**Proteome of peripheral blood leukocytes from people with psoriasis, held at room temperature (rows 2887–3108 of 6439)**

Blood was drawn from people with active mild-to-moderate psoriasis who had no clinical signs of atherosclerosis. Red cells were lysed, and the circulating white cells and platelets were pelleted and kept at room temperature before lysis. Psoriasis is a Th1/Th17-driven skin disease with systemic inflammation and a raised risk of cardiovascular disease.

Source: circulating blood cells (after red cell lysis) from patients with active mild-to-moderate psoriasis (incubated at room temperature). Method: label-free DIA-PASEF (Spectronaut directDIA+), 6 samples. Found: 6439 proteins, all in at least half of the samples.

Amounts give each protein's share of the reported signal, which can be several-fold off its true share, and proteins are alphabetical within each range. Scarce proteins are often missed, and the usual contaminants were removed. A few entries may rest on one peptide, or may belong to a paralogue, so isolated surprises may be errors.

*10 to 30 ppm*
- ATP-binding cassette sub-family F member 3 (ABCF3)
- Lysophosphatidylserine lipase ABHD12 (ABHD12)
- Acyl-coenzyme A thioesterase 1 (ACOT1)
- Beta-centractin (ACTR1B)
- Acylphosphatase-2 (ACYP2)
- Protein argonaute-4 (AGO4)
- A-kinase anchor protein 9 (AKAP9)
- Alpha-1,3/1,6-mannosyltransferase ALG2 (ALG2)
- Alkaline phosphatase, tissue-nonspecific isozyme (ALPL)
- AP-4 complex subunit epsilon-1 (AP4E1)
- Apolipoprotein C-II (APOC2)
- Apolipoprotein D (APOD)
- Armadillo repeat-containing protein 10 (ARMC10)
- ATPase family AAA domain-containing protein 3A (ATAD3A)
- Phospholipid-transporting ATPase IH (ATP11A)
- UDP-GalNAc:beta-1,3-N-acetylgalactosaminyltransferase 2 (B3GALNT2)
- D-beta-hydroxybutyrate dehydrogenase, mitochondrial (BDH1)
- Vesicle transport protein SEC20 (BNIP1)
- Tyrosine-protein kinase BTK (BTK)
- Voltage-dependent L-type calcium channel subunit beta-2 (CACNB2)
- calcium/calmodulin-dependent protein kinase (CAMK2D)
- Soluble calcium-activated nucleotidase 1 (CANT1)
- Caspase recruitment domain-containing protein 8 (CARD8)
- Histone-arginine methyltransferase CARM1 (CARM1)
- Caspase-10 (CASP10)
- Caspase-6 (CASP6)
- Coiled-coil domain-containing protein 124 (CCDC124)
- CD2 antigen cytoplasmic tail-binding protein 2 (CD2BP2)
- T-cell surface glycoprotein CD3 epsilon chain (CD3E)
- CD40 ligand (CD40LG)
- Complement component C1q receptor (CD93)
- CCAAT/enhancer-binding protein epsilon (CEBPE)
- Centrosomal protein of 170 kDa (CEP170)
- Cytoplasmic linker associated protein 2 (CLASP2)
- Methylosome subunit pICln (CLNS1A)
- C-Maf-inducing protein (CMIP)
- CCR4-NOT transcription complex subunit 3 (CNOT3)
- Protein canopy homolog 4 (CNPY4)
- COP9 signalosome complex subunit 6 (COPS6)
- EF-hand calcium-binding domain-containing protein 4B (CRACR2A)
- CREB-binding protein (CREBBP)
- Cysteine-rich protein 1 (CRIP1)
- Quinone oxidoreductase-like protein 1 (CRYZL1)
- Cold shock domain-containing protein E1 (CSDE1)
- DDB1- and CUL4-associated factor 7 (DCAF7)
- ATP-dependent RNA helicase DDX18 (DDX18)
- DENN domain-containing protein 3 (DENND3)
- Derlin-1 (DERL1)
- D-glutamate cyclase, mitochondrial (DGLUCY)
- Disco-interacting protein 2 homolog A (DIP2A)
- DnaJ homolog subfamily B member 6 (DNAJB6)
- DnaJ homolog subfamily C member 5 (DNAJC5)
- Zinc finger protein ubi-d4 (DPF2)
- Developmentally-regulated GTP-binding protein 2 (DRG2)
- Cytoplasmic dynein 2 heavy chain 1 (DYNC2H1)
- 3-beta-hydroxysteroid-Delta(8),Delta(7)-isomerase (EBP)
- Translation initiation factor eIF2B subunit delta (EIF2B4)
- Translation initiation factor eIF2B subunit epsilon (EIF2B5)
- Eukaryotic translation initiation factor 4E type 3 (EIF4E3)
- Gamma-enolase (ENO2)
- Bifunctional epoxide hydrolase 2 (EPHX2)
- Endoplasmic reticulum lectin 1 (ERLEC1)
- Exocyst complex component 6 (EXOC6)
- Exosome complex component RRP4 (EXOSC2)
- Exosome complex component RRP40 (EXOSC3)
- Exosome complex component MTR3 (EXOSC6)
- Exosome complex component RRP43 (EXOSC8)
- Oxaloacetate tautomerase FAHD1, mitochondrial (FAHD1)
- Oxaloacetate tautomerase FAHD2A, mitochondrial (FAHD2A)
- Alpha-ketoglutarate-dependent dioxygenase FTO (FTO)
- FYVE and coiled-coil domain-containing protein 1 (FYCO1)
- Galactocerebrosidase (GALC)
- Glucose-fructose oxidoreductase domain-containing protein 1 (GFOD1)
- Glutamine--fructose-6-phosphate aminotransferase [isomerizing] 1 (GFPT1)
- GH3 domain-containing protein (GHDC)
- GTPase IMAP family member 5 (GIMAP5)
- Granulysin (GNLY)
- GPI-anchor transamidase component GPAA1 (GPAA1)
- Maleylacetoacetate isomerase (GSTZ1)
- Glutamyl-tRNA(Gln) amidotransferase subunit C, mitochondrial (H0YIV9)
- Protein deacetylase HDAC6 (HDAC6)
- Heparan-alpha-glucosaminide N-acetyltransferase (HGSNAT)
- Adenosine 5'-monophosphoramidase HINT2 (HINT2)
- Huntingtin-interacting protein 1-related protein (HIP1R)
- Heme oxygenase 1 (HMOX1)
- Heterogeneous nuclear ribonucleoprotein L-like (HNRNPLL)
- (3R)-3-hydroxyacyl-CoA dehydrogenase (HSD17B8)
- Hsp70-binding protein 1 (HSPBP1)
- Iron-sulfur cluster assembly factor IBA57, mitochondrial (IBA57)
- Alpha-L-iduronidase (IDUA)
- Interferon-induced protein with tetratricopeptide repeats 3 (IFIT3)
- Intraflagellar transport protein 27 homolog (IFT27)
- Immunoglobulin kappa variable 2-28 (IGKV2-28/IGKV2D-29/IGKV2D-30/…)
- Type II inositol 1,4,5-trisphosphate 5-phosphatase (INPP5B)
- Interleukin-1 receptor-associated kinase 3 (IRAK3)
- Inositol 1,4,5-trisphosphate-gated calcium channel ITPR1 (ITPR1)
- Serine beta-lactamase-like protein LACTB, mitochondrial (LACTB)
- L-lactate dehydrogenase A-like 6A (LDHAL6A)
- LEM domain-containing protein 2 (LEMD2)
- Protein LSM12 (LSM12)
- Cell growth-regulating nucleolar protein (LYAR)
- Cation-dependent mannose-6-phosphate receptor (M6PR)
- Microtubule actin crosslinking factor 1 (MACF1)
- Endoplasmic reticulum mannosyl-oligosaccharide 1,2-alpha-mannosidase (MAN1B1)
- Membrane-bound glycerophospholipid O-acyltransferase 2 (MBOAT2)
- DNA mismatch repair protein Msh2 (MSH2)
- Methionine-R-sulfoxide reductase B3 (MSRB3)
- Phosphatidylinositol-3,5-bisphosphate 3-phosphatase MTMR14 (MTMR14)
- Myosin light chain kinase, smooth muscle (MYLK)
- NEDD4-binding protein 1 (N4BP1)
- N-alpha-acetyltransferase 25, NatB auxiliary subunit (NAA25)
- NADH dehydrogenase [ubiquinone] iron-sulfur protein 4, mitochondrial (NDUFS4)
- Protein NEDD1 (NEDD1)
- Ribosome quality control complex subunit NEMF (NEMF)
- Protein NipSnap homolog 2 (NIPSNAP2)
- Nicotinamide/nicotinic acid mononucleotide adenylyltransferase 1 (NMNAT1)
- Sterol-4-alpha-carboxylate 3-dehydrogenase, decarboxylating (NSDHL)
- NudC domain-containing protein 1 (NUDCD1)
- Nucleoporin p58/p45 (NUP58)
- Nuclear pore glycoprotein p62 (NUP62)
- Nuclear pore complex protein Nup85 (NUP85)
- Opioid growth factor receptor-like protein 1 (OGFRL1)
- Optineurin (OPTN)
- Oxysterol-binding protein-related protein 9 (OSBPL9)
- P2X purinoceptor 4 (P2RX4)
- P2Y purinoceptor 13 (P2RY13)
- RNA polymerase II-associated factor 1 homolog (PAF1)
- Bifunctional 3'-phosphoadenosine 5'-phosphosulfate synthase 2 (PAPSS2)
- Protein mono-ADP-ribosyltransferase PARP16 (PARP16)
- Phosphatidylcholine transfer protein (PCTP)
- Pyruvate dehydrogenase protein X component, mitochondrial (PDHX)
- [Pyruvate dehydrogenase [acetyl-transferring]]-phosphatase 1, mitochondrial (PDP1)
- Astrocytic phosphoprotein PEA-15 (PEA15)
- Proline-, glutamic acid- and leucine-rich protein 1 (PELP1)
- Phosphoacetylglucosamine mutase (PGM3)
- GPI-anchor transamidase component PIGT (PIGT)
- Phosphatidylinositol 4,5-bisphosphate 3-kinase catalytic subunit gamma isoform (PIK3CG)
- Pinin (PNN)
- DNA-directed RNA polymerase II subunit RPB1 (POLR2A)
- DNA-directed RNA polymerase II subunit RPB3 (POLR2C)
- DNA-directed RNA polymerases I, II, and III subunit RPABC3 (POLR2H)
- Peptidyl-prolyl cis-trans isomerase E (PPIE)
- Serine/threonine-protein phosphatase 4 regulatory subunit 1 (PPP4R1)
- Polyglutamine-binding protein 1 (PQBP1)
- Proteasome subunit beta type-7 (PSMB7)
- 26S proteasome non-ATPase regulatory subunit 10 (PSMD10)
- Prostaglandin E synthase 2 (PTGES2)
- Protein tyrosine phosphatase type IVA 2 (PTP4A2)
- Queuosine 5'-phosphate N-glycosylase/hydrolase (QNG1)
- Ras-related protein Rab-13 (RAB13)
- Rab GTPase-binding effector protein 2 (RABEP2)
- RanBP-type and C3HC4-type zinc finger-containing protein 1 (RBCK1)
- RNA-binding protein 10 (RBM10)
- RNA-binding protein 26 (RBM26)
- Blood group Rh(CE) polypeptide (RHCE)
- E3 ubiquitin-protein ligase RNF123 (RNF123)
- E3 ubiquitin-protein ligase RNF181 (RNF181)
- E3 ubiquitin-protein ligase BRE1A (RNF20)
- Large ribosomal subunit protein eL19 (RPL19)
- Ribosomal protein eS27-like (RPS27L)
- Ribosomal protein S6 kinase alpha-5 (RPS6KA5)
- Lysine-specific demethylase 9 (RSBN1)
- RUS family member 1 (RUSF1)
- Secernin-2 (SCRN2)
- Succinate dehydrogenase [ubiquinone] cytochrome b small subunit, mitochondrial (SDHD)
- Protein transport protein Sec24D (SEC24D)
- Splicing factor 3B subunit 6 (SF3B6)
- Delta-sarcoglycan (SGCD)
- Zinc transporter 7 (SLC30A7)
- SAFB-like transcription modulator (SLTM)
- Stromal membrane-associated protein 1 (SMAP1)
- Structural maintenance of chromosomes protein 2 (SMC2)
- Small integral membrane protein 24 (SMIM24)
- Survival of motor neuron-related-splicing factor 30 (SMNDC1)
- Spartin (SPART)
- Signal peptidase complex subunit 2 (SPCS2)
- Signal peptide peptidase-like 2A (SPPL2A)
- SPRY domain-containing protein 4 (SPRYD4)
- SLIT-ROBO Rho GTPase-activating protein 2 (SRGAP2)
- Signal recognition particle 19 kDa protein (SRP19)
- SRSF protein kinase 2 (SRPK2)
- STE20/SPS1-related proline-alanine-rich protein kinase (STK39)
- Symplekin (SYMPK)
- Synaptojanin-1 (SYNJ1)
- Serine/threonine-protein kinase TAO1 (TAOK1)
- TBC1 domain family member 10B (TBC1D10B)
- TBC1 domain family member 2B (TBC1D2B)
- Tubulin-specific chaperone D (TBCD)
- Probable tRNA(His) guanylyltransferase (THG1L)
- Transducin-like enhancer protein 4 (TLE4)
- Transmembrane emp24 domain-containing protein 2 (TMED2)
- Transmembrane protein 106B (TMEM106B)
- Transmembrane protein 192 (TMEM192)
- Tumor necrosis factor receptor superfamily member 10C (TNFRSF10C)
- Thiopurine S-methyltransferase (TPMT)
- EKC/KEOPS complex subunit TPRKB (TPRKB)
- TraB domain-containing protein (TRABD)
- E3 ubiquitin-protein ligase TRAF7 (TRAF7)
- Trafficking protein particle complex subunit 1 (TRAPPC1)
- Trafficking protein particle complex subunit 14 (TRAPPC14)
- Trafficking protein particle complex subunit 2-like protein (TRAPPC2L)
- Trafficking protein particle complex subunit 8 (TRAPPC8)
- Triggering receptor expressed on myeloid cells 1 (TREM1)
- TSC22 domain family protein 3 (TSC22D3)
- Elongation factor Ts, mitochondrial (TSFM)
- Tetraspanin-2 (TSPAN2)
- Tubulin alpha-8 chain (TUBA8)
- NEDD8-activating enzyme E1 catalytic subunit (UBA3)
- Ubiquitin-conjugating enzyme E2 R2 (UBE2R2)
- Ubiquitin-protein ligase E3A (UBE3A)
- Ubiquitin conjugation factor E4 A (UBE4A)
- Ubiquitin domain-containing protein UBFD1 (UBFD1)
- Ubiquitin-like protein 4A (UBL4A)
- Vesicle-associated membrane protein 3 (VAMP3)
- vitamin-K-epoxide reductase (warfarin-sensitive) (VKORC1L1)
- Vacuolar protein sorting-associated protein 18 homolog (VPS18)
- Vacuolar protein sorting-associated protein 51 homolog (VPS51)
- WD repeat- and FYVE domain-containing protein 4 (WDFY4)
- Synaptobrevin homolog YKT6 (YKT6)
- YLP motif-containing protein 1 (YLPM1)
- Zinc finger CCHC domain-containing protein 8 (ZCCHC8)
- Abscission/NoCut checkpoint regulator (ZFYVE19)